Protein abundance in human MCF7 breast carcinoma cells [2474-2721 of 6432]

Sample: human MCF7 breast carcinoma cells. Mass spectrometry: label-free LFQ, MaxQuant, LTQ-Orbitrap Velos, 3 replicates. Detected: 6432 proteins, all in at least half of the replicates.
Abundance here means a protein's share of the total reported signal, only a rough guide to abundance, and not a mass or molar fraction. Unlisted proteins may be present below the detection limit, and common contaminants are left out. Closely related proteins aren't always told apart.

Symbol,Accession,Description,Share (ppm)
MCFD2,Q8NI22,Multiple coagulation factor deficiency protein 2,72
PFDN4,Q9NQP4,Prefoldin subunit 4,72
TMEM205,Q6UW68,Transmembrane protein 205,72
ZC3H7B,Q9UGR2,Zinc finger CCCH domain-containing protein 7B,72
CRKL,P46109,Crk-like protein,72
CARMIL1,Q5VZK9,F-actin-uncapping protein LRRC16A,72
IMP4,Q96G21,U3 small nucleolar ribonucleoprotein protein IMP4,72
CDC123,O75794,Translation initiation factor eIF2 assembly protein,72
PPP1R13L,Q8WUF5,RelA-associated inhibitor,72
GNB2,P62879,Guanine nucleotide-binding protein G(I)/G(S)/G(T) subunit beta-2,72
NAGLU,P54802,Alpha-N-acetylglucosaminidase,72
ZMYM2,Q9UBW7,Zinc finger MYM-type protein 2,72
ACAP2,Q15057,"Arf-GAP with coiled-coil, ANK repeat and PH domain-containing protein 2",71
MIX23,Q4VC31,Protein MIX23,71
MGST3,O14880,"Glutathione S-transferase 3, mitochondrial",71
PTGR1,Q14914,Prostaglandin reductase 1,71
TRMT12,Q53H54,tRNA wybutosine-synthesizing protein 2 homolog,71
AP3M1,Q9Y2T2,AP-3 complex subunit mu-1,71
EXOSC2,Q13868,Exosome complex component RRP4,71
RAB18,Q9NP72,Ras-related protein Rab-18,71
DNAJC8,O75937,DnaJ homolog subfamily C member 8,71
LPCAT3,Q6P1A2,Lysophospholipid acyltransferase 5,71
OTUD6B,Q8N6M0,Deubiquitinase OTUD6B,71
NCAPD3,P42695,Condensin-2 complex subunit D3,71
ZNF217,O75362,Zinc finger protein 217,71
GADD45GIP1,Q8TAE8,Large ribosomal subunit protein mL64,71
TTC1,Q99614,Tetratricopeptide repeat protein 1,71
LUC7L,Q9NQ29,Putative RNA-binding protein Luc7-like 1,71
VPS53,Q5VIR6,Vacuolar protein sorting-associated protein 53 homolog,71
POLR1B,Q9H9Y6,DNA-directed RNA polymerase I subunit RPA2,71
RNGTT,O60942,mRNA-capping enzyme,71
IKBIP,Q70UQ0,Inhibitor of nuclear factor kappa-B kinase-interacting protein,71
THG1L,Q9NWX6,Probable tRNA(His) guanylyltransferase,71
ARHGAP35,Q9NRY4,Rho GTPase-activating protein 35,71
PYM1,Q9BRP8,Partner of Y14 and mago,70
RGS10,O43665,Regulator of G-protein signaling 10,70
HSPB8,Q9UJY1,Heat shock protein beta-8,70
PKP2,Q99959,Plakophilin-2,70
REEP5,Q00765,Receptor expression-enhancing protein 5,70
WIZ,O95785,Protein Wiz,70
PSMG2,Q969U7,Proteasome assembly chaperone 2,70
CTCF,P49711,Transcriptional repressor CTCF,70
BARGIN,Q6ZT62,Bargin,70
PMVK,Q15126,Phosphomevalonate kinase,70
B4GALT1,P15291,"Beta-1,4-galactosyltransferase 1",70
METTL2B,Q6P1Q9,tRNA N(3)-cytidine methyltransferase METTL2B,70
CAMK2G,Q13555,Calcium/calmodulin-dependent protein kinase type II subunit gamma,70
LLGL2,Q6P1M3,LLGL scribble cell polarity complex component 2,70
KDM3B,Q7LBC6,Lysine-specific demethylase 3B,70
MGME1,Q9BQP7,Mitochondrial genome maintenance exonuclease 1,70
NT5DC2,Q9H857,5'-nucleotidase domain-containing protein 2,69
PPM1A,P35813,Protein phosphatase 1A,69
DAG1,Q14118,Dystroglycan 1,69
CHP1,Q99653,Calcineurin B homologous protein 1,69
CBX1,P83916,Chromobox protein homolog 1,69
COMMD4,Q9H0A8,COMM domain-containing protein 4,69
PLAA,Q9Y263,Phospholipase A-2-activating protein,69
SEC62,Q99442,Translocation protein SEC62,69
LYPLA2,O95372,Acyl-protein thioesterase 2,69
BECN1,Q14457,Beclin-1,69
TIMELESS,Q9UNS1,Protein timeless homolog,69
MSRB2,Q9Y3D2,"Methionine-R-sulfoxide reductase B2, mitochondrial",69
DBT,P11182,"Lipoamide acyltransferase component of branched-chain alpha-keto acid dehydrogenase complex, mitochondrial",69
SQSTM1,Q13501,Sequestosome-1,69
RPA3,P35244,Replication protein A 14 kDa subunit,69
TBC1D9B,Q66K14,TBC1 domain family member 9B,69
CNOT9,Q92600,CCR4-NOT transcription complex subunit 9,69
EBP,Q15125,"3-beta-hydroxysteroid-Delta(8),Delta(7)-isomerase",69
PHKB,Q93100,Phosphorylase b kinase regulatory subunit beta,69
COX5B,P10606,"Cytochrome c oxidase subunit 5B, mitochondrial",68
HOOK2,Q96ED9,Protein Hook homolog 2,68
SLC39A14,Q15043,Metal cation symporter ZIP14,68
COG3,Q96JB2,Conserved oligomeric Golgi complex subunit 3,68
ATP6V1D,Q9Y5K8,V-type proton ATPase subunit D,68
USP13,Q92995,Ubiquitin carboxyl-terminal hydrolase 13,68
VIRMA,Q69YN4,Protein virilizer homolog,68
KIF15,Q9NS87,Kinesin-like protein KIF15,68
SMPDL3B,Q92485,Acid sphingomyelinase-like phosphodiesterase 3b,68
SMNDC1,O75940,Survival of motor neuron-related-splicing factor 30,68
MRPS31,Q92665,Small ribosomal subunit protein mS31,68
RRAS2,P62070,Ras-related protein R-Ras2,68
METTL3,Q86U44,N(6)-adenosine-methyltransferase catalytic subunit METTL3,68
MCAT,Q8IVS2,"Malonyl-CoA-acyl carrier protein transacylase, mitochondrial",68
MAIP1,Q8WWC4,"m-AAA protease-interacting protein 1, mitochondrial",68
MORC3,Q14149,MORC family CW-type zinc finger protein 3,68
ABR,Q12979,Active breakpoint cluster region-related protein,68
ANKRD52,Q8NB46,Serine/threonine-protein phosphatase 6 regulatory ankyrin repeat subunit C,68
SNX9,Q9Y5X1,Sorting nexin-9,68
HGH1,Q9BTY7,Protein HGH1 homolog,68
GPHN,Q9NQX3,Gephyrin,68
TSEN2,Q8NCE0,tRNA-splicing endonuclease subunit Sen2,68
CTSB,P07858,Cathepsin B,68
RPL35A,P18077,Large ribosomal subunit protein eL33,68
RPA2,P15927,Replication protein A 32 kDa subunit,68
GCC1,Q96CN9,GRIP and coiled-coil domain-containing protein 1,68
EMC2,Q15006,ER membrane protein complex subunit 2,67
NUB1,Q9Y5A7,NEDD8 ultimate buster 1,67
FHIP2A,Q5W0V3,FHF complex subunit HOOK interacting protein 2A,67
MRPL1,Q9BYD6,Large ribosomal subunit protein uL1m,67
MRPL24,Q96A35,Large ribosomal subunit protein uL24m,67
MTMR3,Q13615,"Phosphatidylinositol-3,5-bisphosphate 3-phosphatase MTMR3",67
GIPC2,Q8TF65,PDZ domain-containing protein GIPC2,67
ACSF3,Q4G176,"Malonate--CoA ligase ACSF3, mitochondrial",67
MBOAT7,Q96N66,Membrane-bound acylglycerophosphatidylinositol O-acyltransferase MBOAT7,67
TRUB1,Q8WWH5,Pseudouridylate synthase TRUB1,67
ACADM,P11310,"Medium-chain specific acyl-CoA dehydrogenase, mitochondrial",67
TM7SF2,O76062,Delta(14)-sterol reductase TM7SF2,67
TMTC3,Q6ZXV5,Protein O-mannosyl-transferase TMTC3,67
RAB3GAP2,Q9H2M9,Rab3 GTPase-activating protein non-catalytic subunit,67
ZNF185,O15231,Zinc finger protein 185,67
TMED1,Q13445,Transmembrane emp24 domain-containing protein 1,67
WDR55,Q9H6Y2,WD repeat-containing protein 55,67
TRAPPC4,Q9Y296,Trafficking protein particle complex subunit 4,66
QRICH1,Q2TAL8,Transcriptional regulator QRICH1,66
CASP6,P55212,Caspase-6,66
IRF3,Q14653,Interferon regulatory factor 3,66
UQCC2,Q9BRT2,Ubiquinol-cytochrome c reductase complex assembly factor 2,66
PRKAR2A,P13861,cAMP-dependent protein kinase type II-alpha regulatory subunit,66
AAR2,Q9Y312,Protein AAR2 homolog,66
TAF4,O00268,Transcription initiation factor TFIID subunit 4,66
EFL1,Q7Z2Z2,Elongation factor-like GTPase 1,66
CAMK2D,Q13557,Calcium/calmodulin-dependent protein kinase type II subunit delta,66
MRPL11,Q9Y3B7,Large ribosomal subunit protein uL11m,66
PSMD9,O00233,26S proteasome non-ATPase regulatory subunit 9,66
PLPBP,O94903,Pyridoxal phosphate homeostasis protein,66
DOLPP1,Q86YN1,Dolichyldiphosphatase 1,66
UTRN,P46939,Utrophin,66
STMN1,P16949,Stathmin,66
HARS2,P49590,"Histidine--tRNA ligase, mitochondrial",66
SLC27A2,O14975,Long-chain fatty acid transport protein 2,66
DYNC2H1,Q8NCM8,Cytoplasmic dynein 2 heavy chain 1,66
WRNIP1,Q96S55,ATPase WRNIP1,66
TRMT11,Q7Z4G4,tRNA (guanine(10)-N(2))-methyltransferase TRMT11,66
MINPP1,Q9UNW1,Multiple inositol polyphosphate phosphatase 1,66
NUP88,Q99567,Nuclear pore complex protein Nup88,66
CHTOP,Q9Y3Y2,Chromatin target of PRMT1 protein,66
PDE6D,O43924,"Retinal rod rhodopsin-sensitive cGMP 3',5'-cyclic phosphodiesterase subunit delta",65
POLR1F,Q3B726,DNA-directed RNA polymerase I subunit RPA43,65
PHKA2,P46019,"Phosphorylase b kinase regulatory subunit alpha, liver isoform",65
DOCK7,Q96N67,Dedicator of cytokinesis protein 7,65
RBM42,Q9BTD8,RNA-binding protein 42,65
RIOX2,Q8IUF8,Ribosomal oxygenase 2,65
MAD1L1,Q9Y6D9,Mitotic spindle assembly checkpoint protein MAD1,65
NDUFA12,Q9UI09,NADH dehydrogenase [ubiquinone] 1 alpha subcomplex subunit 12,65
NBEAL2,Q6ZNJ1,Neurobeachin-like protein 2,65
SLC7A1,P30825,High affinity cationic amino acid transporter 1,65
LSS,P48449,Lanosterol synthase,65
CHPF,Q8IZ52,Chondroitin sulfate synthase 2,65
ZNF148,Q9UQR1,Zinc finger protein 148,65
FECH,P22830,"Ferrochelatase, mitochondrial",65
NSRP1,Q9H0G5,Nuclear speckle splicing regulatory protein 1,65
CNOT2,Q9NZN8,CCR4-NOT transcription complex subunit 2,65
ZNF622,Q969S3,Cytoplasmic 60S subunit biogenesis factor ZNF622,65
GTF3C5,Q9Y5Q8,General transcription factor 3C polypeptide 5,65
TES,Q9UGI8,Testin,65
PLGRKT,Q9HBL7,Plasminogen receptor (KT),65
IMP3,Q9NV31,U3 small nucleolar ribonucleoprotein protein IMP3,64
DBN1,Q16643,Drebrin,64
GPD1L,Q8N335,Glycerol-3-phosphate dehydrogenase 1-like protein,64
GON7,Q9BXV9,EKC/KEOPS complex subunit GON7,64
UBXN6,Q9BZV1,UBX domain-containing protein 6,64
DDX50,Q9BQ39,ATP-dependent RNA helicase DDX50,64
ATP2B1,P20020,Plasma membrane calcium-transporting ATPase 1,64
LNPK,Q9C0E8,Endoplasmic reticulum junction formation protein lunapark,64
TCEAL4,Q96EI5,Transcription elongation factor A protein-like 4,64
YBX3,P16989,Y-box-binding protein 3,64
TRAF7,Q6Q0C0,E3 ubiquitin-protein ligase TRAF7,64
ARHGEF2,Q92974,Rho guanine nucleotide exchange factor 2,64
MOCS2,O96007,Molybdopterin synthase catalytic subunit,64
RIOK2,Q9BVS4,Serine/threonine-protein kinase RIO2,64
DUS2,Q9NX74,tRNA-dihydrouridine(20) synthase [NAD(P)+]-like,64
DIDO1,Q9BTC0,Death-inducer obliterator 1,64
DAXX,Q9UER7,Death domain-associated protein 6,64
GOLGA1,Q92805,Golgin subfamily A member 1,64
NDUFB3,O43676,NADH dehydrogenase [ubiquinone] 1 beta subcomplex subunit 3,64
DNTTIP2,Q5QJE6,Deoxynucleotidyltransferase terminal-interacting protein 2,64
ALG1,Q9BT22,Chitobiosyldiphosphodolichol beta-mannosyltransferase,64
NUDT9,Q9BW91,"ADP-ribose pyrophosphatase, mitochondrial",64
EPS15,P42566,Epidermal growth factor receptor substrate 15,63
FRYL,O94915,Protein furry homolog-like,63
FBXL6,Q8N531,F-box/LRR-repeat protein 6,63
PLCG2,P16885,"1-phosphatidylinositol 4,5-bisphosphate phosphodiesterase gamma-2",63
STK11IP,Q8N1F8,Serine/threonine-protein kinase 11-interacting protein,63
ALCAM,Q13740,CD166 antigen,63
RAI1,Q7Z5J4,Retinoic acid-induced protein 1,63
WNK1,Q9H4A3,Serine/threonine-protein kinase WNK1,63
FAH,P16930,Fumarylacetoacetase,63
PSMG4,Q5JS54,Proteasome assembly chaperone 4,63
TTC27,Q6P3X3,Tetratricopeptide repeat protein 27,63
MKLN1,Q9UL63,Muskelin,63
RBM15,Q96T37,RNA-binding protein 15,63
ANKRD17,O75179,Ankyrin repeat domain-containing protein 17,63
OGFR,Q05BV5,OGFR protein,63
TJAP1,Q5JTD0,Tight junction-associated protein 1,63
NELFA,Q9H3P2,Negative elongation factor A,63
ATPAF2,Q8N5M1,ATP synthase mitochondrial F1 complex assembly factor 2,62
IFRD2,Q12894,Interferon-related developmental regulator 2,62
POLR1C,O15160,DNA-directed RNA polymerases I and III subunit RPAC1,62
LONP2,Q86WA8,"Lon protease homolog 2, peroxisomal",62
IFT27,Q9BW83,Intraflagellar transport protein 27 homolog,62
VPS33A,Q96AX1,Vacuolar protein sorting-associated protein 33A,62
CENPF,P49454,Centromere protein F,62
LMF2,Q9BU23,Lipase maturation factor 2,62
MICU2,Q8IYU8,"Calcium uptake protein 2, mitochondrial",62
SSH3,Q8TE77,Protein phosphatase Slingshot homolog 3,62
GABPA,Q06546,GA-binding protein alpha chain,62
THOC5,Q13769,THO complex subunit 5,62
DBNL,Q9UJU6,Drebrin-like protein,62
GTF2E1,P29083,General transcription factor IIE subunit 1,62
OSBPL9,Q96SU4,Oxysterol-binding protein-related protein 9,62
PAPOLG,Q9BWT3,Poly(A) polymerase gamma,62
COPS7B,Q9H9Q2,COP9 signalosome complex subunit 7b,62
FAM83G,A6ND36,Protein FAM83G,62
HLA-A,P04439,"HLA class I histocompatibility antigen, A alpha chain",62
MRPL20,Q9BYC9,Large ribosomal subunit protein bL20m,62
NUP43,Q8NFH3,Nucleoporin Nup43,62
TIMM13,Q9Y5L4,Mitochondrial import inner membrane translocase subunit Tim13,62
NOSIP,Q9Y314,Nitric oxide synthase-interacting protein,62
GNAQ,P50148,Guanine nucleotide-binding protein G(q) subunit alpha,62
ABHD12,Q8N2K0,Lysophosphatidylserine lipase ABHD12,62
UBE2H,P62256,Ubiquitin-conjugating enzyme E2 H,61
PDF,Q9HBH1,"Peptide deformylase, mitochondrial",61
GTF2H1,P32780,General transcription factor IIH subunit 1,61
ABT1,Q9ULW3,Activator of basal transcription 1,61
SNX12,Q9UMY4,Sorting nexin-12,61
LIMS1,P48059,LIM and senescent cell antigen-like-containing domain protein 1,61
RAB12,Q6IQ22,Ras-related protein Rab-12,61
TRUB2,O95900,"Pseudouridylate synthase TRUB2, mitochondrial",61
SLC5A6,Q9Y289,Sodium-dependent multivitamin transporter,61
CYRIB,Q9NUQ9,CYFIP-related Rac1 interactor B,61
VMP1,Q96GC9,Vacuole membrane protein 1,61
ASCC2,Q9H1I8,Activating signal cointegrator 1 complex subunit 2,61
RAB3GAP1,Q15042,Rab3 GTPase-activating protein catalytic subunit,61
ECT2,Q9H8V3,Protein ECT2,61
HIP1,O00291,Huntingtin-interacting protein 1,61
CBL,P22681,E3 ubiquitin-protein ligase CBL,61
DRAP1,Q14919,Dr1-associated corepressor,61
RFC2,P35250,Replication factor C subunit 2,61
POLRMT,O00411,"DNA-directed RNA polymerase, mitochondrial",61
MKRN2,Q9H000,E3 ubiquitin-protein ligase makorin-2,61
NDUFS5,O43920,NADH dehydrogenase [ubiquinone] iron-sulfur protein 5,61
PCM1,Q15154,Pericentriolar material 1 protein,61
MRPS15,P82914,Small ribosomal subunit protein uS15m,61
NVL,O15381,Nuclear valosin-containing protein-like,61
NDUFA6,P56556,NADH dehydrogenase [ubiquinone] 1 alpha subcomplex subunit 6,61
AKR1A1,P14550,Aldo-keto reductase family 1 member A1,61
IFI30,P13284,Gamma-interferon-inducible lysosomal thiol reductase,61
TMEM11,P17152,"Transmembrane protein 11, mitochondrial",61